**Acvr1b Activin receptor type-1B, Mus musculus [Q61271]**

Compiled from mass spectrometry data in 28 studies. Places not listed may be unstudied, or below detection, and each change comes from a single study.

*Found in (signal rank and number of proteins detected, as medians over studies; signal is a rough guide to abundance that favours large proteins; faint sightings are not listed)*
• urine [rank 600 of 1200 (2 studies, 180 to 1000)]
• cerebrospinal fluid [rank 810 of 1900 (3 studies, 680 to 870)]
• cortex [rank 3600 of 6700 (1 study)]
• dentate gyrus [rank 3200 of 4700 (1 study)]
• hippocampus [rank 4200 of 7100 (4 studies, 3600 to 4600)]
• thalamus [rank 4900 of 8800 (1 study)]
• cerebral cortex [rank 4500 of 7000 (3 studies, 4200 to 5500)]
• brain [rank 4500 of 6800 (8 studies, middle half 4000 to 4900)]
• spinal cord macrophages [rank 5000 of 8400 (1 study)]
• primary neurons [rank 5700 of 9200 (1 study)]
• embryonic fibroblasts [rank 6100 of 8800 (1 study)]

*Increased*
• DSS colitis day 10 vs healthy, in decellularized extracellular matrix of colon from mice: 1.8x (n=5)

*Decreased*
• Myc knockout vs control, in splenic follicular B cells from mice, sorted and activated in culture with anti-IgM and IL-4 for 24 h: 1.9x (n=3)
• interferon gamma vs untreated, in cultured Kras-driven mouse cancer cells (PMXS vector control line): 1.3x (n=3)